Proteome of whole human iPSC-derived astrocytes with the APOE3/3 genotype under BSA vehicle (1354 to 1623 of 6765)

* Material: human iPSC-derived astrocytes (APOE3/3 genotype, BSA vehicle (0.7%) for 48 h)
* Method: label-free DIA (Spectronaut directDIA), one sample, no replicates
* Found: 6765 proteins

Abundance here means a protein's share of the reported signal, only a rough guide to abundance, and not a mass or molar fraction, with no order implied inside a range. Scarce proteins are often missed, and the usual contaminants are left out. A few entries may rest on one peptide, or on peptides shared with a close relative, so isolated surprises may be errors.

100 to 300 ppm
AP-2 complex subunit alpha-2 (AP2A2); ADP-ribosylation factor-like protein 2 (ARL2); Atlastin-1 (ATL1); 2-oxoisovalerate dehydrogenase subunit beta, mitochondrial (BCKDHB); Cysteine--tRNA ligase, cytoplasmic (CARS1); Probable cysteine--tRNA ligase, mitochondrial (CARS2); CD81 antigen (CD81); Centromere protein C (CENPC); H(+)/Cl(-) exchange transporter 3 (CLCN3); ATP-dependent clpX-like chaperone, mitochondrial (CLPX); Collagen alpha-1(V) chain (COL5A1); Copine-1 (CPNE1).
CREB-binding protein (CREBBP); Cysteine-rich protein 2 (CRIP2); DDRGK domain-containing protein 1 (DDRGK1); ATP-dependent RNA helicase DDX42 (DDX42); Dehydrogenase/reductase SDR family member 7 (DHRS7); Exosome complex exonuclease RRP44 (DIS3); DnaJ homolog subfamily C member 25 (DNAJC25); ER membrane protein complex subunit 1 (EMC1); ER membrane protein complex subunit 3 (EMC3); Epidermal growth factor receptor substrate 15-like 1 (EPS15L1); Eukaryotic peptide chain release factor subunit 1 (ETF1); Tissue factor (F3).
Fatty acid-binding protein 5 (FABP5); Formin-like protein 2 (FMNL2); Far upstream element-binding protein 1 (FUBP1); Ganglioside GM2 activator (GM2A); Guanine nucleotide-binding protein subunit beta-4 (GNB4); General transcription factor II-I (GTF2I); Host cell factor 1 (HCFC1); HLA class I histocompatibility antigen, C alpha chain (HLA-C); Ragulator complex protein LAMTOR1 (LAMTOR1); Ragulator complex protein LAMTOR4 (LAMTOR4); Low-density lipoprotein receptor (LDLR); Leucine-rich repeat-containing protein 47 (LRRC47).
U6 snRNA-associated Sm-like protein LSm4 (LSM4); Small ribosomal subunit protein mS27 (MRPS27); NADH-ubiquinone oxidoreductase chain 1 (MT-ND1); Nectin-2 (NECTIN2); Obg-like ATPase 1 (OLA1); Optic atrophy 3 protein (OPA3); Pappalysin-2 (PAPPA2); Phosphoenolpyruvate carboxykinase [GTP], mitochondrial (PCK2); 6-phosphogluconate dehydrogenase, decarboxylating (PGD); Peptidyl-prolyl cis-trans isomerase F, mitochondrial (PPIF); 26S proteasome non-ATPase regulatory subunit 12 (PSMD12); Prostaglandin E synthase 3 (PTGES3).
Ras-related protein Rab-9A (RAB9A); Ras-related protein Rap-2b (RAP2B); Reticulophagy regulator 3 (RETREG3); E3 ubiquitin-protein ligase RING1 (RING1); Scaffold attachment factor B2 (SAFB2); Selenoprotein F (SELENOF); Splicing factor 3A subunit 3 (SF3A3); Dimethyladenosine transferase 2, mitochondrial (TFB2M); Thioredoxin-related transmembrane protein 4 (TMX4); SUMO-conjugating enzyme UBC9 (UBE2I); Ubiquitin-like domain-containing CTD phosphatase 1 (UBLCP1); Vacuolar protein sorting-associated protein 4B (VPS4B).
WD repeat-containing protein 75 (WDR75); Pre-mRNA-splicing factor SYF1 (XAB2); Centromere/kinetochore protein zw10 homolog (ZW10).

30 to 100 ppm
Alanine--tRNA ligase, cytoplasmic (AARS1); Peroxisomal acyl-coenzyme A oxidase 3 (ACOX3); Beta-centractin (ACTR1B); Agrin (AGRN); Annexin A7 (ANXA7); MICOS complex subunit MIC26 (APOO); ADP-ribosylation factor 4 (ARF4); ADP-ribosylation factor 6 (ARF6); Rho guanine nucleotide exchange factor 10 (ARHGEF10); Actin-related protein 2/3 complex subunit 1A (ARPC1A); Endoplasmic reticulum transmembrane helix translocase (ATP13A1); Beta-2-microglobulin (B2M); Beta-1,4-galactosyltransferase 4 (B4GALT4); 2-oxoisovalerate dehydrogenase subunit alpha, mitochondrial (BCKDHA); Ribosome biogenesis protein BMS1 homolog (BMS1); BolA-like protein 3 (BOLA3).
Serine hydrolase BPHL (BPHL); Multifunctional protein CAD (CAD); Calcium/calmodulin-dependent protein kinase type II subunit alpha (CAMK2A); Peripheral plasma membrane protein CASK (CASK); CD109 antigen (CD109); Cyclin-dependent kinase 11B (CDK11B); Cilia- and flagella-associated protein 184 (CFAP184); Cofilin-2 (CFL2); Calmegin (CLGN); Contactin-associated protein 1 (CNTNAP1); Probable serine carboxypeptidase CPVL (CPVL); Casein kinase II subunit alpha (CSNK2A1); Cleavage stimulation factor subunit 3 (CSTF3); cTAGE family member 15 (CTAGE15/CTAGE6); Cullin-4B (CUL4B); Lanosterol 14-alpha demethylase (CYP51A1).
DCN1-like protein 3 (DCUN1D3); Probable ATP-dependent RNA helicase DDX23 (DDX23); Derlin-1 (DERL1); Dehydrogenase/reductase SDR family member 1 (DHRS1); Dehydrogenase/reductase SDR family member 7B (DHRS7B); DnaJ homolog subfamily B member 1 (DNAJB1); Cytoplasmic dynein 2 light intermediate chain 1 (DYNC2LI1); Enoyl-CoA delta isomerase 1, mitochondrial (ECI1); Ephrin-B2 (EFNB2); EH domain-containing protein 1 (EHD1); EH domain-containing protein 3 (EHD3); Eukaryotic translation initiation factor 3 subunit H (EIF3H); Eukaryotic translation initiation factor 3 subunit M (EIF3M); Ezrin (EZR); Fumarylacetoacetase (FAH); Constitutive coactivator of PPAR-gamma-like protein 2 (FAM120C).
Protein FAM136A (FAM136A); Protein FAM162A (FAM162A); Protein FAM83F (FAM83F); Tumor necrosis factor receptor superfamily member 6 (FAS); Ferrochelatase, mitochondrial (FECH); Fibroblast growth factor 2 (FGF2); Peptidyl-prolyl cis-trans isomerase FKBP14 (FKBP14); Peptidyl-prolyl cis-trans isomerase FKBP8 (FKBP8); Protein flightless-1 homolog (FLII); Ferritin light chain (FTL); pre-rRNA 2'-O-ribose RNA methyltransferase FTSJ3 (FTSJ3); Far upstream element-binding protein 3 (FUBP3); FYVE and coiled-coil domain-containing protein 1 (FYCO1); Galactocerebrosidase (GALC); Polypeptide N-acetylgalactosaminyltransferase 10 (GALNT10); Glycine--tRNA ligase (GARS1).
Glutamine amidotransferase-like class 1 domain-containing protein 3, mitochondrial (GATD3); Ganglioside-induced differentiation-associated protein 2 (GDAP2); Guanine nucleotide-binding protein-like 1 (GNL1); GPI-anchor transamidase component GPAA1 (GPAA1); Maleylacetoacetate isomerase (GSTZ1); General transcription factor IIH subunit 3 (GTF2H3); Histone H1.10 (H1-10); Histone H1.3 (H1-3); Histone deacetylase 1 (HDAC1); Hepatoma-derived growth factor (HDGF); Heme oxygenase 1 (HMOX1); Isocitrate dehydrogenase [NAD] subunit beta, mitochondrial (IDH3B); Isocitrate dehydrogenase [NAD] subunit gamma, mitochondrial (IDH3G); Insulin-like growth factor-binding protein 4 (IGFBP4); Junction plakoglobin (JUP); Katanin p60 ATPase-containing subunit A-like 1 (KATNAL1).
KH domain-containing, RNA-binding, signal transduction-associated protein 3 (KHDRBS3); Sickle tail protein homolog (KIAA1217); Kelch domain-containing protein 8B (KLHDC8B); Inner nuclear membrane protein Man1 (LEMD3); LIM domain and actin-binding protein 1 (LIMA1); Leucine-rich repeat-containing protein 17 (LRRC17); Putative RNA-binding protein Luc7-like 2 (LUC7L2); Lysophospholipase-like protein 1 (LYPLAL1); Lysosomal alpha-mannosidase (MAN2B1); MAP7 domain-containing protein 1 (MAP7D1); E3 ubiquitin-protein ligase MARCHF5 (MARCHF5); Methylcrotonoyl-CoA carboxylase beta chain, mitochondrial (MCCC2); Alpha-1,3-mannosyl-glycoprotein 4-beta-N-acetylglucosaminyltransferase B (MGAT4B); Double-strand break repair protein MRE11 (MRE11); Melanoregulin (MREG); Maestro heat-like repeat-containing protein family member 1 (MROH1).
Large ribosomal subunit protein mL44 (MRPL44); Large ribosomal subunit protein mL62 (MRPL58); Small ribosomal subunit protein uS2m (MRPS2); Small ribosomal subunit protein mS22 (MRPS22); Small ribosomal subunit protein mS23 (MRPS23); Cytochrome c oxidase subunit 3 (MT-CO3); NADH-ubiquinone oxidoreductase chain 4 (MT-ND4); S-methyl-5'-thioadenosine phosphorylase (MTAP); 5-formyltetrahydrofolate cyclo-ligase (MTHFS); Mitochondrial transcription rescue factor 1 (MTRES1); Mucin-1 (MUC1); Mitochondrial ubiquitin ligase activator of NFKB 1 (MUL1); Myb-binding protein 1A (MYBBP1A); N-acetyl-D-glucosamine kinase (NAGK); NAD(P)H-hydrate epimerase (NAXE); NADH dehydrogenase [ubiquinone] 1 alpha subcomplex subunit 2 (NDUFA2).
NADH dehydrogenase [ubiquinone] 1 alpha subcomplex subunit 7 (NDUFA7); NADH dehydrogenase [ubiquinone] 1 beta subcomplex subunit 9 (NDUFB9); NADH dehydrogenase [ubiquinone] iron-sulfur protein 7, mitochondrial (NDUFS7); Neurofilament heavy polypeptide (NEFH); Neurofilament medium polypeptide (NEFM); Nidogen-1 (NID1); Homeobox protein Nkx-3.1 (NKX3-1); Neurolysin, mitochondrial (NLN); Neurogenic locus notch homolog protein 2 (NOTCH2); Neuropilin-1 (NRP1); Cleavage and polyadenylation specificity factor subunit 5 (NUDT21); Nuclear pore complex protein Nup107 (NUP107); Nuclear pore complex protein Nup93 (NUP93); Platelet-activating factor acetylhydrolase IB subunit beta (PAFAH1B1); Protein PALS2 (PALS2); Pantothenate kinase 2, mitochondrial (PANK2).
Poly(rC)-binding protein 1 (PCBP1); Protocadherin gamma-B6 (PCDHGB6); Protein RRP5 homolog (PDCD11); Programmed cell death 6-interacting protein (PDCD6IP); PDZ and LIM domain protein 7 (PDLIM7); Peroxisomal membrane protein 11B (PEX11B); ATP-dependent 6-phosphofructokinase, liver type (PFKL); ATP-dependent 6-phosphofructokinase, platelet type (PFKP); Urokinase-type plasminogen activator (PLAU); Phospholipid scramblase 3 (PLSCR3); Patatin-like phospholipase domain-containing protein 6 (PNPLA6); Suppressor of SWI4 1 homolog (PPAN); Peptidyl-prolyl cis-trans isomerase C (PPIC); Endothelial protein C receptor (PROCR); Proteasome subunit beta type-5 (PSMB5); 26S proteasome regulatory subunit 4 (PSMC1).
26S proteasome non-ATPase regulatory subunit 7 (PSMD7); Polypyrimidine tract-binding protein 2 (PTBP2); Prostaglandin F2 receptor negative regulator (PTGFRN); Prostaglandin reductase 1 (PTGR1); Poly(U)-binding-splicing factor PUF60 (PUF60); PX domain-containing protein kinase-like protein (PXK); Peroxisomal membrane protein 2 (PXMP2); Pyrroline-5-carboxylate reductase 1, mitochondrial (PYCR1); Pyrroline-5-carboxylate reductase 2 (PYCR2); Glycogen phosphorylase, liver form (PYGL); Ras-related protein Rab-21 (RAB21); Ras-related protein Rab-8A (RAB8A); Retinol dehydrogenase 11 (RDH11); Reactive oxygen species modulator 1 (ROMO1); Small ribosomal subunit protein eS27 (RPS27); Ribosome biogenesis regulatory protein homolog (RRS1).
Protein S100-A6 (S100A6); Serine--tRNA ligase, mitochondrial (SARS2); Secernin-1 (SCRN1); Succinate dehydrogenase cytochrome b560 subunit, mitochondrial (SDHC); Leukocyte elastase inhibitor (SERPINB1); Serpin B6 (SERPINB6); Plasminogen activator inhibitor 1 (SERPINE1); SH3 domain-binding glutamic acid-rich-like protein 3 (SH3BGRL3); Sialate O-acetylesterase (SIAE); NAD-dependent protein deacetylase sirtuin-3, mitochondrial (SIRT3); Solute carrier family 12 member 7 (SLC12A7); Solute carrier family 15 member 4 (SLC15A4); Proton-coupled zinc antiporter SLC30A1 (SLC30A1); SWI/SNF-related matrix-associated actin-dependent regulator of chromatin subfamily A member 1 (SMARCA1); Structural maintenance of chromosomes protein 3 (SMC3); Clathrin coat assembly protein AP180 (SNAP91).
Sorting nexin-3 (SNX3); Signal recognition particle receptor subunit alpha (SRPRA); Serine/arginine-rich splicing factor 6 (SRSF6); Syntaxin-12 (STX12); Supervillin (SVIL); TATA-binding protein-associated factor 2N (TAF15); Dimethyladenosine transferase 1, mitochondrial (TFB1M); Threonine synthase-like 1 (THNSL1); Thymidine kinase 2, mitochondrial (TK2); Transmembrane 9 superfamily member 4 (TM9SF4); Mechanosensitive cation channel TMEM63B (TMEM63B); Transmembrane protein 87A (TMEM87A); Mitochondrial import receptor subunit TOM22 homolog (TOMM22); Thyrotropin-releasing hormone-degrading ectoenzyme (TRHDE); Triple QxxK/R motif-containing protein (TRIQK); Titin (TTN).
Tubulin alpha chain-like 3 (TUBAL3); Thioredoxin-like protein 1 (TXNL1); UBX domain-containing protein 4 (UBXN4); Ubiquitin carboxyl-terminal hydrolase isozyme L1 (UCHL1); Cytochrome b-c1 complex subunit 7 (UQCRB); Nucleolar pre-ribosomal-associated protein 1 (URB1); Versican core protein (VCAN); Intermembrane lipid transfer protein VPS13A (VPS13A); Vacuolar protein sorting-associated protein 45 (VPS45); Tryptophan--tRNA ligase, cytoplasmic (WARS1); WD repeat-containing protein 82 (WDR82); Tyrosine--tRNA ligase, cytoplasmic (YARS1); Tyrosine-protein kinase Yes (YES1); 14-3-3 protein epsilon (YWHAE); 14-3-3 protein eta (YWHAH).